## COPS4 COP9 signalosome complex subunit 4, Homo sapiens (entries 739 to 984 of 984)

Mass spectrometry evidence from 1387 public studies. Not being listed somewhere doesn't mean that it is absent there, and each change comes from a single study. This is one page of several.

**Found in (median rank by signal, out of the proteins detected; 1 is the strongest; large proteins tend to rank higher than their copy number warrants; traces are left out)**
Huh7 cells (Homo sapiens with Zika virus) | no. 1200 of 1800 (1 study)
ventricular zone | no. 1400 of 2600 (1 study)
epithelium overlying fibroblastic foci | no. 1400 of 2500 (1 study)
neuroepithelial stem cells | no. 1600 of 3200 (1 study)
LN-18 cells | no. 1300 of 2300 (1 study)
OCI-AML2 cells | no. 2000 of 5200 (2 studies, 1300 to 2700)
Capan-2 cells | no. 1400 of 2400 (3 studies, 1100 to 1400)
MKN cells | no. 1300 of 2200 (1 study)
H1688 cells | no. 1300 of 2200 (1 study)
primary hepatocytes | no. 2000 of 5400 (2 studies, 1900 to 2200)
RCC4 cells | no. 2200 of 6300 (1 study)
tonsil | no. 1700 of 3600 (2 studies, 1300 to 2000)
colorectal tumor | no. 1800 of 4000 (5 studies, 1100 to 2400)
ileum | no. 1700 of 3500 (1 study)
NBL-S cells | no. 1700 of 3900 (1 study)
HPDE cells | no. 1400 of 2500 (1 study)
mature monocyte-derived dendritic cells | no. 1700 of 3800 (1 study)
small airway | no. 1400 of 2600 (1 study)
motor cortex | no. 1600 of 3000 (1 study)
IMR-32 cells | no. 1600 of 3200 (1 study)
lymph node | no. 1300 of 2000 (1 study)
colorectal adenoma | no. 2100 of 5200 (2 studies, 1700 to 2500)
mature monocyte-derived dendritic cells (Homo sapiens with human herpesvirus 1) | no. 1800 of 3800 (1 study)
transplanted colon organoids | no. 2000 of 4700 (1 study)
bronchoalveolar lavage fluid | no. 2000 of 4600 (1 study)
NUGC cells | no. 1400 of 2200 (1 study)
HPAC cells | no. 1400 of 2400 (3 studies, 1000 to 1600)
iPSC-derived macrophages | no. 1900 of 4500 (4 studies, 1400 to 2200)
intestinal organoid monolayers (Homo sapiens with microbial community) | no. 2300 of 6300 (1 study)
HGEK-16 gingival keratinocytes (Homo sapiens with Aggregatibacter aphrophilus with Aggregatibacter actinomycetemcomitans) | no. 1700 of 3300 (1 study)
HepaRG cells | no. 1400 of 2300 (2 studies, 1300 to 1500)
carotid artery | no. 1400 of 2200 (1 study)
ascending colon | no. 1400 of 2300 (1 study)
aortic valve | no. 1800 of 3800 (1 study)
jejunal enterocytes | no. 2300 of 6200 (1 study)
colon goblet cells | no. 2400 of 6800 (1 study)
SGBS preadipocytes | no. 1500 of 2600 (1 study)
H1944 cells | no. 1500 of 2700 (1 study)
placental villi | no. 1700 of 3200 (1 study)
macrophages | no. 1900 of 3900 (1 study)
HGEK-16 gingival keratinocytes | no. 1700 of 3100 (1 study)
cardiac microtissue | no. 1700 of 3300 (1 study)
esophageal epithelium | no. 1500 of 2500 (1 study)
air-liquid interface bronchial epithelial cultures (Homo sapiens with Rhinovirus C) | no. 1300 of 1900 (1 study)
HD-MB03 cells | no. 2100 of 4300 (2 studies, 1800 to 2300)
hepatocytes | no. 2100 of 4300 (6 studies, 1700 to 3000)
placental villi (Homo sapiens with Zika virus) | no. 1800 of 3200 (1 study)
H1975 cells | no. 1700 of 3000 (1 study)
EGI-1 cells | no. 2400 of 5800 (1 study)
C3A cells | no. 1900 of 3400 (1 study)
melanoma tumor | no. 1700 of 2700 (1 study)
SW1710 cells | no. 1600 of 2500 (1 study)
CD8+ T cell clones | no. 1700 of 2800 (1 study)
anus | no. 1600 of 2600 (1 study)
epidermis of skin equivalent | no. 2000 of 3700 (1 study)
oral squamous cell carcinoma | no. 2200 of 4600 (1 study)
alveolar type 2 epithelial cells | no. 1600 of 2600 (1 study)
trophectoderm-like cells | no. 3000 of 8600 (1 study)
differentiated neurons | no. 1800 of 3200 (1 study)
CuFi-5 cells | no. 2000 of 3700 (1 study)
OV231 cells | no. 2800 of 7200 (1 study)
thoracic aorta | no. 2700 of 6800 (1 study)
nasal mucosa | no. 2100 of 4000 (1 study)
circulating osteoprogenitor cells | no. 1800 of 2900 (1 study)
NLF cells | no. 2000 of 3600 (1 study)
tumor-associated macrophages | no. 2300 of 4700 (2 studies, 1700 to 2900)
AML blasts | no. 2600 of 5800 (2 studies, 1300 to 4000)
spleen | no. 2000 of 3200 (1 study)
iPSC-derived endothelial cells | no. 2800 of 6700 (1 study)
PL45 cells | no. 1700 of 2500 (1 study)
hepatocyte spheroids | no. 2100 of 3700 (1 study)
intrahepatic cholangiocarcinoma cell lines | no. 1900 of 2700 (1 study)
proximal tubular epithelial cells | no. 2900 of 6400 (1 study)
olfactory mucosa | no. 2100 of 3300 (1 study)
PEO1 cells | no. 2900 of 6300 (1 study)
HSC-6 cells | no. 2100 of 3200 (1 study)
induced hepatocytes | no. 2800 of 5900 (1 study)
cytotrophoblast progenitor cells | no. 2000 of 2900 (1 study)
VL-17A cells | no. 3000 of 6100 (1 study)
stratum corneum | no. 2300 of 3500 (1 study)
SCC-25 cells | no. 2200 of 3300 (1 study)
bile duct | no. 2700 of 4600 (1 study)
HFF cells infected with parasites (Toxoplasma gondii with Homo sapiens) | no. 2500 of 4000 (1 study)
hippocampal graft (Homo sapiens with Mus musculus) | no. 3800 of 7600 (1 study)
intermediate monocytes | no. 2900 of 4100 (1 study)
metastatic pancreatic ductal adenocarcinoma tumor | no. 3800 of 7000 (1 study)

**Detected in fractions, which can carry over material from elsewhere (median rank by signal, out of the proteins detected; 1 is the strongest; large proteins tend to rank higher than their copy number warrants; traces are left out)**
LNCaP cells, extracellular vesicles | no. 210 of 3800 (1 study)
fibroblasts, cytosol | no. 430 of 6100 (1 study)
fibroblasts, cytosol (Homo sapiens with Murine respirovirus) | no. 460 of 5900 (1 study)
red blood cells, membranes | no. 200 of 1100 (1 study)
bone marrow, extracellular vesicles | no. 220 of 950 (1 study)
NCI-H358 cells in decellularized lung scaffold, extracellular matrix extract (Homo sapiens with Rattus norvegicus) | no. 400 of 3000 (1 study)
MCF7 cells, cytosol | no. 210 of 810 (1 study)
Expi293F cells, extracellular vesicles | no. 410 of 2900 (1 study)
MT-2 cells, culture medium (Homo sapiens with human T-lymphotropic virus 1) | no. 220 of 830 (1 study)
HEK293 cells, cytosol | no. 480 of 3500 (1 study)
Jurkat cells, extracellular vesicles | no. 450 of 3100 (2 studies, 210 to 690)
HEK293 cells, soluble fraction | no. 540 of 4300 (1 study)
LS1034 cells, culture medium | no. 660 of 5700 (1 study)
spinal cord, synaptoneurosomes | no. 660 of 5500 (1 study)
HUVEC, culture medium | no. 500 of 3100 (1 study)
IMR-90 cells, insoluble fraction | no. 760 of 7300 (1 study)
fibroblasts, nucleus | no. 750 of 6600 (1 study)
THP-1 cells, culture medium | no. 420 of 2000 (1 study)
fibroblasts, nucleus (Homo sapiens with Murine respirovirus) | no. 810 of 6600 (1 study)
HEK293F cells, cytoplasm | no. 770 of 5700 (1 study)
rhabdomyosarcoma cells, membranes | no. 690 of 4500 (1 study)
BEAS-2B cells, cytoplasm | no. 640 of 3800 (1 study)
breast fibroblasts, extracellular vesicles | no. 460 of 1900 (1 study)
KM12L4a cells, culture medium | no. 560 of 2700 (1 study)
HEK293T cells, gel filtration complex fractions | no. 420 of 1500 (1 study)
DiFi cells, extracellular nanoparticles | no. 390 of 1300 (1 study)
iPSC-derived cortical neurons, insoluble fraction | no. 650 of 3200 (1 study)
K562 cells, NP-40-soluble fraction | no. 860 of 5400 (1 study)
HCT116 cells, culture medium | no. 580 of 2400 (2 studies, 500 to 660)
HEK293 cells, culture medium | no. 520 of 1900 (2 studies, 360 to 670)
cerebral cortex, synaptoneurosomes | no. 870 of 5400 (1 study)
white matter, extracellular vesicles | no. 700 of 3500 (1 study)
PANC-1 cells, culture medium | no. 640 of 2800 (1 study)
engineered vascular tissue, soluble extract | no. 1100 of 8100 (1 study)
LoVo cells, culture medium | no. 550 of 2100 (1 study)
MDA-MB-468 cells, culture medium | no. 610 of 2400 (1 study)
BxPC-3 cells, culture medium | no. 630 of 2600 (1 study)
MDA-MB-231 cells, culture medium | no. 660 of 2700 (1 study)
MIA PaCa-2 cells, culture medium | no. 650 of 2600 (2 studies, 620 to 680)
HCT116 cells, cytoplasm | no. 700 of 3000 (2 studies, 540 to 860)
iPSC-derived astrocytes, culture medium | no. 720 of 3100 (1 study)
C-33 A cells, cytoplasm | no. 620 of 2300 (1 study)
engineered vascular tissue, ECM-enriched extract (guanidine) | no. 1200 of 7800 (1 study)
HIPEC cells, extracellular vesicles (Homo sapiens with Human betaherpesvirus 5) | no. 640 of 2300 (1 study)
iPSC-derived astrocytes, extracellular vesicles | no. 800 of 3600 (1 study)
HNSCC cell lines, culture medium | no. 730 of 3000 (1 study)
glioblastoma cells, culture medium | no. 640 of 2300 (2 studies, 640 to 650)
MDA-MB-231 cells, cytosol | no. 870 of 4200 (1 study)
virions (Human betaherpesvirus 5 with Homo sapiens) | no. 710 of 2800 (1 study)
neuroblastoma xenograft, plasma membrane | no. 910 of 4400 (1 study)
brain microvascular endothelial cells, extracellular vesicles | no. 740 of 2900 (1 study)
IMR-90 cells, soluble fraction | no. 1200 of 7100 (1 study)
lung cancer cell lines, culture medium | no. 930 of 4100 (1 study)
KE-37 cells, centrosomes | no. 820 of 3000 (1 study)
vascular smooth muscle cells, extracellular vesicles | no. 940 of 3900 (1 study)
angular gyrus, sarkosyl-insoluble fraction | no. 970 of 4000 (1 study)
pancreatic cancer cell lines, culture medium | no. 990 of 4100 (1 study)
foreskin fibroblasts, cytoplasm | no. 1200 of 5900 (1 study)
hippocampus, lysis buffer extract | no. 1000 of 4300 (1 study)
cancer-associated fibroblasts, culture medium | no. 1000 of 4100 (1 study)
colorectal cancer cell lines, culture medium | no. 1000 of 4100 (1 study)
retina, lysis buffer extract | no. 1100 of 4400 (1 study)
retina, RIPA buffer extract | no. 1100 of 4600 (1 study)
HCT116 cells, nucleus | no. 1000 of 3500 (1 study)
BEAS-2B cells, nucleus | no. 1000 of 3600 (1 study)
ASC52telo cells, extracellular vesicles | no. 1100 of 3700 (1 study)
HEK293F cells, nucleus | no. 1300 of 5100 (1 study)
SW480 cells, culture medium | no. 1300 of 5100 (1 study)
NGP cells, plasma membrane | no. 1400 of 5500 (1 study)
PC-3 cells, membranes | no. 1300 of 4600 (1 study)
BLaER1 cells, chromatin | no. 1300 of 4800 (1 study)
LAPC-4 cells, extracellular vesicles | no. 1500 of 5600 (1 study)

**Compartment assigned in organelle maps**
cytosol | U2OS cells, NCI-H2009 cells, HFFF2 cells, HEK293 cells, SGBS adipocytes, iNeurons, HaCaT cells, iPSC-CMs, A549 cells
cytosol, including cytoskeleton | HCC827 cells, NCI-H322 cells

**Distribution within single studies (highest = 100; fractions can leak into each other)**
liver sinusoidal endothelial cells 100, hepatic stellate cells 89, Kupffer cells 60, hepatocytes 23
EOL-1 cells 100, PL-21 cells 91, UT-7 cells 87, SET-2 cells 84, down to RS4;11 cells 44
TT cells 100, SU.86.86 cells 70, COR-L24 cells 56, KYSE-270 cells 43
SW1990 cells 100, AsPC-1 cells 80, Panc 10.05 cells 55, PANC-1 cells 51, down to MIA PaCa-2 cells 30
Jurkat cells 100, RKO cells 90, K562 cells 89, HEK293 cells 85, down to A549 cells 21
GIN31 cells membranes 100, astrocytes membranes 100, GIN8 cells membranes 62, GIN28 cells membranes 12
fractions of HEK293T cells: whole 100, microsomes 66, SEC61b-positive ER membrane vesicles 53

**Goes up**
PeS-9 (4 µM, 48 h) vs DMSO vehicle, in human 22Rv1 prostate cancer cells: 1.7x (n=3)
ARDS survivors (3-6 months after admission) vs healthy controls, in circulating blood neutrophils from adult humans: 1.6x (n=8)
SARS-CoV-2 infection (24 h) vs mock, in human Calu-3 cells: 1.4x (n=3)
day 70 vs day 0 of differentiation, in human cerebral organoids derived from stem cells: 1.3x (n=4)
day 120 vs day 0 of differentiation, in human cerebral organoids derived from stem cells: 1.4x (n=4)
eosinophilic esophagitis vs healthy control, in esophageal epithelial biopsies from adults: 2.1x (n=10)
CSC-enriched spheroids in serum-free 3D culture vs adherent parental cells in serum-containing medium, in human HCT116 colorectal cancer cells: 1.7x (n=3)
Httex1 72Q-GFP vs GFP alone, in urea-soluble insoluble fraction of human HEK293 cells transfected with huntingtin exon 1 constructs: 5.6x (n=3)
MG132 vs DMSO in complete medium, in human HEK293T cells: 1.5x (n=4)
MG132 vs DMSO in cysteine-free medium, in human HEK293T cells: 1.5x (n=4)
HNF4A DNA-binding domain deletion vs wild type, at day 16, in immature hepatocytes (day 16 of differentiation) derived from human embryonic stem cells: 1.6x (n=4)
HK83 Δtle5 Δglh vs wild-type HK83, both with A. actinomycetemcomitans JP2, in immortalized human gingival keratinocyte HGEK-16 cells: 2x (n=6)
day 7 of neuronal induction vs undifferentiated iPSCs, in human iPSC-derived cells carrying doxycycline-inducible NGN2, cultured feeder-free: 1.6x (n=3)
day 14 of neuronal induction vs undifferentiated iPSCs, in human iPSC-derived cells carrying doxycycline-inducible NGN2, cultured feeder-free: 1.7x (n=3)
day 10 of neuronal differentiation vs undifferentiated iPSCs, in human KOLF2.1J iPSCs differentiated into neurons in culture: 1.7x (n=5)
day 14 of neuronal differentiation vs undifferentiated iPSCs, in human KOLF2.1J iPSCs differentiated into neurons in culture: 1.8x (n=5)
day 21 of neuronal differentiation vs undifferentiated iPSCs, in human KOLF2.1J iPSCs differentiated into neurons in culture: 1.6x (n=5)
ATP6V1E1 knockdown vs non-targeting control, in lysosomes isolated by Lyso-IP from human K562 CRISPRi cells (total lysosomal extract): 1.3x (n=3)
imatinib-resistant ImR vs parental K562, both drug-free, in human K562 chronic myeloid leukemia cells and their imatinib-resistant derivative ImR: 2x (n=4)
10 nM crenolanib plus 50 nM HPI-1 vs DMSO control, in extracellular vesicles secreted by human MOLM-14 acute myeloid leukemia cells: 1.4x (n=3)
day 21 neural stem cells vs day 0 iPSCs, in 3D neural stem cell spheroids derived from human SBAD2 iPSCs by neural induction vs human SBAD2 induced pluripotent stem cells: 1.6x (n=5)

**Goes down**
adipogenic differentiation (14 days) vs undifferentiated, in human bone marrow-derived mesenchymal stromal cells expanded in culture: 2x (n=5)
60 days of differentiation vs undifferentiated stem cells, in human neocortex-derived neuroepithelial stem cell cultures: 2.1x (n=3)
90 days of differentiation vs undifferentiated stem cells, in human neocortex-derived neuroepithelial stem cell cultures: 2.4x (n=3)
neoplastic parenchyma vs histologically healthy acinar parenchyma, in microdissected parenchymal regions of pancreas from pancreatic ductal adenocarcinoma patients: 1.6x (n=9)
25 µM mitragynine (24 h) vs DMSO vehicle, in human HT-29 colorectal adenocarcinoma cells: quantified only in vehicle control (n=5)
day 7 of differentiation vs day 0 iPSCs, in human Ff-I01 iPSCs differentiated into hepatocyte-like cells in 2D culture: 1.6x (n=3)
day 9 of differentiation vs day 0 iPSCs, in human Ff-I01 iPSCs differentiated into hepatocyte-like cells in 2D culture: 1.4x (n=3)
day 11 of differentiation vs day 0 iPSCs, in human Ff-I01 iPSCs differentiated into hepatocyte-like cells in 2D culture: 1.7x (n=3)
day 13 of differentiation vs day 0 iPSCs, in human Ff-I01 iPSCs differentiated into hepatocyte-like cells in 2D culture: 2.1x (n=3); this study has 2 more such comparisons
differentiation day 4 (96 h) vs proliferating myoblasts (day -1), in immortalized human KM155C25 skeletal muscle satellite cells: 1.4x (n=3)
lung adenocarcinoma vs matched adjacent normal lung, in surgically resected lung tissue from lung adenocarcinoma patients: 2.3x (n=22)
co-culture with neural progenitor cells vs spheroids alone, in human MCF-7 breast cancer cells FACS-sorted from 3D spheroids: 2.1x (n=4)
oxaliplatin vs untreated, both with scramble siRNA, in human SW620 colorectal cancer cells: 2.5x (n=3)
oxaliplatin vs untreated, both with OGT knockdown, in human SW620 colorectal cancer cells: 1.9x (n=3)
Sertoli cell only syndrome vs obstructive azoospermia with normal spermatogenesis, in formalin-fixed paraffin-embedded testis biopsies from men with azoospermia: 1.6x (n=9)

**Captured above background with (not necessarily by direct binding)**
3xFLAG-AMBRA1 pull-down vs 3xFLAG alone, in anti-FLAG pull-downs from human CHLA-06 atypical teratoid rhabdoid tumor cells: quantified only in CHLA06 AMBRA1 (n=5)
V5-CT45 pull-down vs V5 alone, in anti-V5 pull-downs from human COV318 ovarian cancer cells: quantified only in COV318 V5-CT45 (n=3)
IQGAP3 promoter region 1 DNA pull-down vs control pull-down, in biotinylated DNA pull-downs from nuclear extracts of human glioblastoma stem cells: quantified only in promoter region 1 (n=2)
IQGAP3 promoter region 2 DNA pull-down vs control pull-down, in biotinylated DNA pull-downs from nuclear extracts of human glioblastoma stem cells: quantified only in promoter region 2 (n=2)
CSA-mClover pull-down vs untagged parental cell pull-down, in GFP-Trap pull-downs from chromatin-enriched extracts of human HCT116 cells: 56x (n=6)
CSA-mClover pull-down vs untagged parental cell pull-down, untreated cells, in GFP-Trap pull-downs from chromatin-enriched extracts of human HCT116 cells: 51x (n=2)
CSA-mClover pull-down vs untagged parental cell pull-down, UV-irradiated cells, in GFP-Trap pull-downs from chromatin-enriched extracts of human HCT116 cells: 31x (n=2)
NEDD8 bait vs empty beads, in affinity enrichments from human HEK293 cell extracts: 47x (n=3)
pS65-NEDD8 bait vs empty beads, in affinity enrichments from human HEK293 cell extracts: 49x (n=3)
non-hydrolyzable pS65-NEDD8 bait vs empty beads, in affinity enrichments from human HEK293 cell extracts: 7.7x (n=3)
ubiquitin bait vs empty beads, in affinity enrichments from human HEK293 cell extracts: 16x (n=3); this study has 2 more such comparisons
10 µM P2:9 probe vs DMSO without probe, in streptavidin pull-downs of probe-labeled proteins from HEK293 cell lysate: 2.4x (n=4, technical repeats)
10 µM P4:30 probe vs DMSO without probe, in streptavidin pull-downs of probe-labeled proteins from HEK293 cell lysate: 3.5x (n=4, technical repeats)
ubiquitin pull-down vs empty beads, in Strep-Tactin pull-downs from human HEK293T cell lysate: 4.3x (n=3)
Strep-tagged ubiquitin pull-down vs empty beads, in Strep-Tactin pull-downs from human HEK293T whole cell extract: 2.5x (n=3)
PSMA4-BirA* pull-down vs BirA* alone, in streptavidin pull-downs from human HEK293T (Flp-In T-REx 293) cells with tetracycline-induced expression of the biotin ligase BirA*, grown with biotin: 6.6x (n=4)
HA-FBXO31(ΔF-box, D334N) pull-down vs no-bait control, untreated cells, in anti-HA pull-downs from FBXO31-knockout human HEK293T cells expressing HA-FBXO31(ΔF-box, D334N) vs FBXO31-knockout human HEK293T cells without HA-tagged bait, anti-HA pull-downs: quantified only in D334N IP (n=3)
AKAP2 pull-down vs empty vector pull-down, in Strep-Tactin pull-downs from human HEK293T cells: quantified only in AKAP2 bait (n=3)
WEL028 (1 µM, 48 h) probe pull-down vs DMSO vehicle, FES S700C knock-in, in WEL028 probe streptavidin pull-downs from human HL-60 cells differentiated towards macrophages with PMA (16 nM, 48 h): quantified only in S700C WEL028 (n=3)
Ac4GalNAz-labelled pull-down vs vehicle (DMSO) pull-down, in streptavidin pull-downs of newly synthesized extracellular matrix proteins from human NCI-H358 lung carcinoma cell tumoroids: quantified only in tumoroid Ac4GalNAz (n=4)
V5-CT45 pull-down vs V5 alone, in anti-V5 pull-downs from human OVCAR5 ovarian cancer cells: quantified only in OVCAR5 V5-CT45 (n=3)
BirA*-KRasG12V pull-down vs BirA* alone, cells on plastic dishes, in streptavidin pull-downs from a human pancreatic cell line (KP4, Suit-2 or h6c7) expressing BirA* constructs: 4x (n=3)
surface-biotinylated capture vs control capture, hypoxia, in streptavidin pull-downs from patient-derived glioblastoma culture U3017MG: quantified only in Surface hypoxia (n=3)
endocytosed biotinylated capture vs control capture, hypoxia, in streptavidin pull-downs from patient-derived glioblastoma culture U3017MG: quantified only in Endocytosed hypoxia (n=3)
TurboID-CSN5 with biotin vs without biotin, in streptavidin pull-downs from human RPMI8226 cells expressing TurboID-CSN5: 6.3x (n=3)
OB-b3 probe vs parent compound OB-b alone, in streptavidin-type (NeutrAvidin) enrichment of probe-labelled proteins from human SJSA-1 cells: quantified only in probe (n=4)

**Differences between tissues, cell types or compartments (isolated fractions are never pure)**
nucleus vs cytosol, resting cells, in Homo sapiens CD4+ T cells: 3.1x lower (n=3)
membrane/organelle fraction vs cytosol, resting cells, in Homo sapiens CD4+ T cells: 2x lower (n=3)
exomeres vs extracellular vesicle pellet, 2D culture, in conditioned medium of human DiFi colorectal cancer cells: 3.8x higher (n=3)
supermeres vs extracellular vesicle pellet, 2D culture, in conditioned medium of human DiFi colorectal cancer cells: 6.7x lower (n=3)
supermeres vs extracellular vesicle pellet, 3D culture, in conditioned medium of human DiFi colorectal cancer cells: quantified only in EV pellet 3D (n=3)
fibroblasts vs iPSCs, in Homo sapiens: 1.4x higher (n=3)
nuclear vs cytoplasmic fraction, mock-infected, in Homo sapiens foreskin fibroblasts: 2x lower (n=3)
nuclear fraction vs cytoplasmic fraction, in Homo sapiens HEK293F cells: 1.6x lower (n=4)
microsomes vs cell lysate, in human HEK293T cells expressing cleavable epitope-tagged SEC61b: 1.5x lower (n=3)
hepatic stellate cells vs hepatocytes, in Homo sapiens: 4x higher (n=3)
liver sinusoidal endothelial cells vs hepatocytes, in Homo sapiens: 4.4x higher (n=3)
nucleus vs cytosol, in human neural stem cells: 1.8x lower (n=4)
RKO cells vs iPSCs, in Homo sapiens: 1.4x higher (n=3)
small membrane-bound remnants vs cell lysate, in human SW480 colorectal cancer cells: 1.9x higher (n=3)
extruded nanovesicles vs whole cell lysate, in Homo sapiens trophectoderm stem cells: 3.1x lower (n=5)

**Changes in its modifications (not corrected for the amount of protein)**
K200 acetylation (Q9BT78): HDAC3 knockout with catalytically inactive HDAC3 vs wild type, in human HAP1 cells: 1.4x lower (n=3)
K251 acetylation (Q9BT78): HDAC3 knockout with catalytically inactive HDAC3 vs wild type, in human HAP1 cells: 1.4x lower (n=3)